## PP_5183 (Glutamine synthetase, putative), Pseudomonas putida

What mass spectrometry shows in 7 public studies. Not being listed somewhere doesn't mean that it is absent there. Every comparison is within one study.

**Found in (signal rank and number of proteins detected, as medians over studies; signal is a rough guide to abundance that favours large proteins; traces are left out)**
cultured cells; no. 530 of 1800 (7 studies, 270 to 650)

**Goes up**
acetate vs glucose as carbon source — Pseudomonas putida KT2440 wild-type strain cultures — 1.7-fold (n=3)

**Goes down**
CRISPRi of PP_0812, PP_4189 vs control strain — Pseudomonas putida KT2440 isoprenol-producing CRISPRi strains — 1.6-fold (n=3)
CRISPRi of PP_0813, PP_0814, PP_1769 vs control strain — Pseudomonas putida KT2440 isoprenol-producing CRISPRi strains — 3.8-fold (n=3)
CRISPRi of PP_0813, PP_0814 vs control strain — Pseudomonas putida KT2440 isoprenol-producing CRISPRi strains — 2-fold (n=3)
CRISPRi of PP_0813, PP_0815, PP_1317 vs control strain — Pseudomonas putida KT2440 isoprenol-producing CRISPRi strains — 1.7-fold (n=3)
CRISPRi of PP_0813, PP_1769, PP_4189 vs control strain — Pseudomonas putida KT2440 isoprenol-producing CRISPRi strains — 1.7-fold (n=3)